Title: Cemip2 – Cell surface hyaluronidase, Mus musculus

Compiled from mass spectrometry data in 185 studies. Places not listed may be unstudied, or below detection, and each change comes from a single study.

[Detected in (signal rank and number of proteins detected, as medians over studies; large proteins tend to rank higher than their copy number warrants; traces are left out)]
liver sinusoidal endothelial cells | rank 180 of 6500 (1 study)
liver endothelial cells | rank 190 of 4100 (1 study)
embryo head | rank 680 of 7400 (1 study)
blood myeloid cells | rank 680 of 6000 (1 study)
calvaria | rank 760 of 4600 (1 study)
NSC-34 cells | rank 960 of 6300 (1 study)
glomerular endothelial cells | rank 810 of 4000 (1 study)
lung endothelial cells | rank 400 of 900 (1 study)
lung | rank 1300 of 5800 (17 studies, middle half 1100 to 1700)
spinal cord neural stem cells | rank 1200 of 5400 (1 study)
glomeruli | rank 1800 of 9700 (1 study)
kidney glomerulus | rank 1800 of 8800 (1 study)
skeletal muscle fibers | rank 930 of 1800 (1 study)
lung tumor | rank 1700 of 5500 (1 study)
cortical astrocytes | rank 1900 of 6500 (1 study)
KPK cells | rank 1500 of 3700 (1 study)
somites | rank 2200 of 7500 (1 study)
lung neutrophils | rank 1600 of 4000 (2 studies, 1200 to 2100)
MH22a cells | rank 2100 of 6300 (1 study)
podocytes | rank 2300 of 7400 (1 study)
anterior presomitic mesoderm | rank 2400 of 7500 (1 study)
bone marrow-derived macrophages | rank 2400 of 7200 (2 studies, 1400 to 3400)
posterior presomitic mesoderm | rank 2400 of 7400 (1 study)
KP-1 cells | rank 1700 of 3600 (1 study)
full-grown oocytes | rank 1900 of 4200 (1 study)
MIN6 cells | rank 2700 of 8300 (1 study)
fetal liver HSPCs | rank 1900 of 3800 (1 study)
fibroblasts | rank 2800 of 7900 (1 study)
Hoxb8-derived neutrophils | rank 1900 of 3900 (1 study)
colon epithelial cells | rank 2700 of 7300 (2 studies, 2400 to 2900)
muscle stem cells | rank 2600 of 6900 (1 study)
Neuro-2a cells | rank 2700 of 7200 (2 studies, 2300 to 3200)
head | rank 2500 of 5800 (1 study)
Th17 cells | rank 2600 of 6000 (1 study)
diaphragm | rank 2700 of 6100 (1 study)
CGR8 cells | rank 2700 of 6000 (1 study)
pelvis | rank 2700 of 6100 (1 study)
kidney tubules | rank 2600 of 5600 (1 study)
N9 microglia | rank 2800 of 6300 (1 study)
femur | rank 2800 of 6200 (1 study)
forearm bone | rank 2800 of 6400 (1 study)
cortical neurons | rank 3400 of 8600 (1 study)
glomerulus | rank 2900 of 6200 (4 studies, 2000 to 4100)
natural killer cells | rank 2500 of 4600 (1 study)
primary myoblasts | rank 2400 of 4100 (1 study)
bEnd.3 cells | rank 2700 of 5300 (2 studies, 2200 to 3200)
neocortex | rank 2600 of 5100 (1 study)
cardiac outflow tract | rank 2900 of 6200 (1 study)
thoracic aorta | rank 3300 of 7900 (1 study)
bone marrow neutrophils | rank 2400 of 4000 (3 studies, 1400 to 2800)
pancreatic cancer cells | rank 3200 of 7100 (1 study)
cortical thymic epithelial cells | rank 2000 of 2900 (1 study)
sciatic nerve | rank 3100 of 6700 (4 studies, 1800 to 3900)
gastruloids | rank 2700 of 5000 (1 study)
cortex | rank 3200 of 6700 (1 study)
hippocampus | rank 3300 of 6800 (3 studies, 3300 to 4900)
ML-1 cells | rank 3400 of 7000 (1 study)
quadriceps muscle | rank 2800 of 4700 (2 studies, 2500 to 3100)
gastrocnemius muscle | rank 2700 of 4300 (2 studies, 2300 to 3100)
embryonic stem cells | rank 3100 of 5700 (9 studies, middle half 2800 to 3400)
left atrium | rank 3100 of 5500 (1 study)
embryo | rank 3300 of 5700 (1 study)
C2C12 cells | rank 3700 of 7200 (1 study)
liver-recruited macrophages | rank 2900 of 4600 (1 study)
cerebral cortex | rank 4000 of 8600 (1 study)
NIH-3T3 cells | rank 3600 of 6800 (1 study)
mammary xenograft tumor (Homo sapiens with Mus musculus) | rank 4000 of 8100 (1 study)
cardiomyocytes | rank 3300 of 5500 (1 study)
lung adenocarcinoma cells | rank 3300 of 5500 (1 study)
right atrium | rank 3300 of 5500 (2 studies, 2800 to 3800)
liver | rank 3500 of 6200 (21 studies, middle half 3100 to 3900)
CD8+ T cells | rank 4000 of 7700 (2 studies, 3300 to 4700)
blood progenitor cells | rank 4200 of 8300 (1 study)
embryonic fibroblasts | rank 3900 of 6900 (9 studies, middle half 3400 to 5000)
striatum | rank 4400 of 8800 (1 study)
kidney | rank 4300 of 8200 (3 studies, 3300 to 5500)
mIMCD3 cells | rank 3500 of 5400 (1 study)
mast cells | rank 4000 of 6600 (1 study)
brain | rank 4400 of 7800 (7 studies, 3300 to 6100)
dorsal root ganglion | rank 4500 of 7900 (3 studies, 1200 to 5000)
retina | rank 4500 of 7700 (1 study)
hepatoma cells | rank 4800 of 8600 (1 study)
pluripotent stem cells | rank 4300 of 7000 (1 study)
heart | rank 4200 of 6500 (2 studies, 4000 to 4500)
jejunum | rank 4900 of 7600 (2 studies, 3500 to 6300)
bone marrow | rank 4900 of 7600 (2 studies, 4300 to 5500)
brain endothelial cells | rank 4800 of 7200 (1 study)
brown adipose tissue | rank 5200 of 7900 (1 study)
forebrain | rank 5100 of 7600 (1 study)
spinal cord stem cell cultures | rank 5200 of 7700 (1 study)
subcutaneous adipose tissue | rank 5900 of 8700 (1 study)
visceral adipose tissue | rank 6000 of 8700 (1 study)
colon | rank 6100 of 8800 (1 study)

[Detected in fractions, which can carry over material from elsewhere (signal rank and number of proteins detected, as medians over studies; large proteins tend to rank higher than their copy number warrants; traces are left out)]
MC38 cells, culture medium | rank 25 of 1800 (1 study)
dermal microvascular endothelial cells, extracellular vesicles | rank 58 of 3300 (1 study)
embryonic stem cells, cell surface | rank 53 of 1000 (1 study)
lung, integral membranes | rank 110 of 2200 (1 study)
embryonic fibroblasts, cell surface | rank 150 of 570 (1 study)
MC3T3-E1 cells, matrix vesicles | rank 260 of 1600 (1 study)
pancreatic cancer cells, cell surface | rank 180 of 590 (1 study)
lung, extracellular vesicles | rank 480 of 2600 (1 study)
MH-S cells, extracellular vesicles | rank 680 of 4300 (1 study)
lung, nuclear extract | rank 1100 of 7400 (1 study)
brain endothelial cells, extracellular vesicles | rank 940 of 4900 (1 study)
bone marrow, membranes | rank 1700 of 8900 (1 study)
kidney, nuclear extract | rank 2100 of 7200 (1 study)

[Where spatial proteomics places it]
plasma membrane | cortical neurons, primary neurons, liver

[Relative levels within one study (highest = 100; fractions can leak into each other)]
right atrium 100, left atrium 74, right ventricle 21, left ventricle 13
glomerular endothelial cells 100, podocytes 4, mesangial cells 2
lung 100
lung 100, liver 26, heart 19, bone marrow 14, down to brain 9
sciatic nerve 100, dorsal root ganglion 66, paw skin 23, dorsal spinal cord 17
fractions of neural stem cells: nucleus 100, whole 45, cytosol 30
fractions of 4T1 cells: motile vesicles 100, 2800 g pellet 81, large extracellular vesicles 45, small extracellular vesicles 40, down to blebbisomes 23

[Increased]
splenic follicular B cells from mice, sorted and activated in culture with anti-IgM and IL-4 for 24 h | Myc knockout vs control | 1.8-fold (n=3)
mouse brain endothelial bEnd.3 cells | 5 uM corticosterone (24 h) vs medium control | 1.6-fold (n=5)
C2C12 mouse myoblast cell lysates | Igf2 GGCT motif deletion vs wild type | 2.3-fold
primary CD4+ T cells from mice transduced with a Foxk1 vector vs primary CD4+ T cells from mice transduced with an empty vector | FOXK1 overexpression vs empty vector, non-stimulated | 1.6-fold (n=4)
primary CD4+ T cells from mice transduced with a Foxk1 vector vs primary CD4+ T cells from mice transduced with an empty vector | FOXK1 overexpression vs empty vector, both activated with CD3/CD28 for 24 h | 2.3-fold (n=4)
primary CD4+ T cells from mice transduced with a Foxk1 vector vs primary CD4+ T cells from mice transduced with an empty vector | FOXK1 overexpression vs empty vector, both activated with CD3/CD28 for 48 h | 3-fold (n=4)
mouse CD8 T cells activated and expanded in culture for 8 days | Dot1l knockout vs wild type | 2-fold (n=4)
mouse CD8 T cells activated and expanded in culture for 8 days | SGC-0946 vs DMSO | 1.9-fold (n=4)
CD8+ T cells from wild-type mice | CD3/CD28 stimulation for 48 h vs not stimulated, Foxk1 knockout | quantified only in KO 48 h (n=4)
EpCAM+ colonic epithelial cells sorted from distal colon of C57BL/6 mice | wild-type C. rodentium-attached cells (6 dpi) vs uninfected | 1.5-fold (n=3)
EpCAM+ colonic epithelial cells sorted from distal colon of C57BL/6 mice | CRM12 C. rodentium-attached cells (6 dpi) vs uninfected | 1.6-fold (n=3)
mouse embryonic stem cells (E14TG2a) differentiated towards epiblast-like cells | 24 h of epiblast-like cell induction vs untreated | 22-fold (n=4)
mouse embryonic stem cells (E14TG2a) differentiated towards epiblast-like cells | 48 h of epiblast-like cell induction vs untreated | 22-fold (n=4)
mouse embryonic stem cells (E14TG2a) differentiated towards epiblast-like cells | 72 h of epiblast-like cell induction vs untreated | 6.4-fold (n=4)
mouse E14Tg2a embryonic stem cells | serum/LIF steady state vs 2iL ground state | 2.2-fold (n=3)
mouse E14Tg2a embryonic stem cells | epiblast-like stem cells (72 h) vs 2iL ground state | 4-fold (n=3)
mouse E14Tg2a embryonic stem cells | 2iL to serum/LIF for 1 day vs 2iL | 1.8-fold (n=3)
mouse E14Tg2a embryonic stem cells | 2iL to serum/LIF for 3 days vs 2iL | 2.3-fold (n=3)
mouse E14Tg2a embryonic stem cells | 2iL to serum/LIF for 7 days vs 2iL | 4.5-fold (n=3)
female 1.8 XX mouse embryonic stem cells | XO vs XX wild type | 1.7-fold (n=6)
mouse embryonic stem cell-derived gastruloids | 48 h vs 0 h | 2.9-fold (n=3)
neutrophils differentiated from mouse Hoxb8 cells for 4 days vs mouse Hoxb8 cell-derived progenitors, before differentiation | day 4 neutrophils vs day 0 progenitors, control cells | 24-fold (n=3)
immortalized adult-derived mouse microglial (IMG) cells | LPS (24 h) vs untreated, in wild type cells | 2-fold (n=3)
immortalized adult-derived mouse microglial (IMG) cells | LPS (24 h) vs untreated, in Kdm5b knockout cells | 1.8-fold (n=3)
cultured mouse keratinocytes co-cultured with dermal fibroblasts | Foxn1 overexpression vs GFP control, both in hypoxia | 1.8-fold
kidney of adult male C57BL/6 mice | sepsis-associated acute kidney injury vs sepsis without kidney injury, both 24 h after LPS | 2.2-fold (n=6)
whole lenses of postnatal day 30 C57BL/6J mice vs whole lenses of postnatal day 1 C57BL/6J mice | postnatal day 30 vs postnatal day 1, wild type | 2-fold (n=3)
macrophages differentiated in culture from mouse Hoxb8 progenitors with M-CSF | LPS (100 ng/ml, 24 h) vs untrained | 2.1-fold (n=4)
macrophages differentiated in culture from mouse Hoxb8 progenitors with M-CSF | poly(I:C) (10 µg/ml, 24 h) vs untrained | 2.1-fold (n=4)
mouse embryonic fibroblast (MEF) cells | osmotic stress (sucrose 450 mosm/L, 24 h) vs control medium, both mock transfected | 2-fold (n=5)
neural stem cells differentiated in culture from mouse E14 embryonic stem cells | Mettl9 knockout vs wild type | 1.5-fold (n=3)
primary myoblasts isolated from mouse gastrocnemius muscle and expanded in culture | ERK inhibitor (24 h) vs DMSO | 2.2-fold (n=3)
mouse RAW264.7 macrophage cell line | IFN-γ and LPS (24 h) vs untreated | 2.9-fold (n=3, technical repeats)

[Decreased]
B cells purified from lymph nodes of adult C57BL/6 mice | anti-CD40 (40 h) vs naive | 2.9-fold (n=3)
B cells purified from lymph nodes of adult C57BL/6 mice | anti-CD40 + IL-4 (40 h) vs naive | 1.8-fold (n=3)
B cells purified from lymph nodes of adult C57BL/6 mice | anti-IgM + anti-CD40 (40 h) vs naive | 4.1-fold (n=3)
B cells purified from lymph nodes of adult C57BL/6 mice | anti-IgM + anti-CD40 + IL-4 (40 h) vs naive | 1.9-fold (n=3)
FACS-sorted blood progenitor cells from mice | GATA-2 -77 enhancer mutant vs wild type | 1.9-fold (n=3)
mouse embryonic fibroblasts and early iPSC colonies during reprogramming with Yamanaka factors | day 3 vs day 0 of reprogramming, wild-type | 1.9-fold (n=3)
mouse embryonic fibroblasts and early iPSC colonies during reprogramming with Yamanaka factors | day 3 vs day 0 of reprogramming, CYLD-deficient | 1.8-fold (n=3)
46C mouse embryonic stem cells | 2i + LIF medium vs serum + LIF medium | 3.3-fold (n=2)
mouse embryonic stem cell-derived gastruloids | 72 h vs 0 h | 1.9-fold (n=3)
mouse embryonic stem cell-derived gastruloids | 96 h vs 0 h | 1.9-fold (n=3)
mouse embryonic stem cell-derived gastruloids | 120 h vs 0 h | 1.9-fold (n=3)
Slc33a1 knockout KPK mouse lung cancer cells | Slc33a1 knockout with empty vector vs Slc33a1 cDNA add-back | 1.4-fold (n=3)
whole lenses of postnatal day 1 C57BL/6J mice vs whole lenses of embryonic day 15.5 C57BL/6J mice | postnatal day 1 vs embryonic day 15.5, wild type | 1.6-fold (n=3)
livers of adult female mice after 24 h fasting | hepatocyte Tsc1 knockout with RagA GTP vs wild type | 1.4-fold (n=4)
matrix vesicles isolated from extracellular matrix of MC3T3-E1 mouse osteoblast cultures | day 21 vs day 7 of osteogenic differentiation | 1.6-fold (n=3)
oocyte-like cells (mini-oocytes) induced in culture from mouse embryonic stem cells vs fully grown oocytes collected from ovaries of mice | 4F mini-oocytes (day 21) vs in vivo fully grown oocytes | quantified only in In vivo oocytes (n=3)
oocyte-like cells (mini-oocytes) induced in culture from mouse embryonic stem cells vs fully grown oocytes collected from ovaries of mice | 8F mini-oocytes (day 21) vs in vivo fully grown oocytes | quantified only in In vivo oocytes (n=3)
superior mesenteric artery of 14-week-old mice | smooth muscle-specific LRP1 knockout vs wild type | quantified only in wild type (n=4)

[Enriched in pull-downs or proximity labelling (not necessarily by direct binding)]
streptavidin pull-downs of V5-FZD4-BioID from mouse bEnd.3 brain endothelial cells vs streptavidin pull-downs of GFP-BioID from mouse bEnd.3 brain endothelial cells | FZD4-BioID pull-down vs GFP-BioID pull-down | 11-fold (n=2)
biotinylated proteins captured from hippocampal CA1 pyramidal neurons of mice | PSD95 intrabody-TurboID vs control TurboID, wild-type mice, 6 months | quantified only in WT 6m PSD95 (n=4)
streptavidin pull-downs from sternocleidomastoid muscle of biotin-injected mice | neurofascin-155-TurboID proximity labelling vs no-TurboID control | quantified only in Nfasc-TurboID (n=2)

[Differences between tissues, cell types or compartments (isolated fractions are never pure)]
extracellular vesicles from mouse 4T1 breast cancer cells | MoVes vs small EVs | 2.8-fold higher (n=3)
extracellular vesicles from mouse 4T1 breast cancer cells | MoVes vs large EVs | 1.9-fold higher (n=3)
Mus musculus | brain capillary fraction vs whole brain lysate | 2.2-fold higher (n=4)
Mus musculus | GFP-positive interneurons vs GFP-negative cells, both sham | 3.5-fold higher (n=6)
heart tissue of mice | left atrium vs left ventricle | 4.8-fold higher (n=3)
Mus musculus | lung vs kidney | quantified only in lung (n=3)
Mus musculus membranes | lung vs liver | 61-fold higher (n=3)
Mus musculus nuclear extract | lung vs liver, ZT7 | 6-fold higher (n=3)
Mus musculus nuclear extract | lung vs liver, ZT10 | 4-fold higher (n=3)
Mus musculus | mesangial cells vs endothelial cells | 42-fold lower (n=5)
mouse neural stem cells | nucleus vs whole cell input | 2.1-fold higher (n=4)
mouse neural stem cells | nucleus vs cytosol | 3.1-fold higher (n=4)
Mus musculus | podocytes vs endothelial cells | 27-fold lower (n=5)
heart tissue of mice | right atrium vs right ventricle | 4.8-fold higher (n=3)
Mus musculus T-cell blasts | exosomes vs parental cell lysate | 17-fold higher (n=3)

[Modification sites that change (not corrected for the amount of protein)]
S71 phosphorylation (Q5FWI3): ULK1/ULK2 double knockout mouse embryonic fibroblasts | HBSS starvation (1 h) vs fed DMEM, in ULK1-re-expressing cells | 1.7-fold lower (n=5)
Y27 phosphotyrosine (Q5FWI3): mouse NMuMG mammary epithelial cells stably expressing the indicated construct | Fgfr2 lacking exon 18 vs full-length Fgfr2 | quantified only in Fgfr2-dE18 (n=3)